# Kryptolebias marmoratus XP_017274277.1 (26S protease regulatory subunit 6A)

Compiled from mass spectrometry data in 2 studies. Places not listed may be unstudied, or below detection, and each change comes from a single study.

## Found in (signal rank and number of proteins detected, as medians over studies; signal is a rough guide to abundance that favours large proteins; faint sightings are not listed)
- forebrain | #430 of 1200 (1 study)
- brain | #540 of 810 (1 study)
- liver | #540 of 800 (1 study)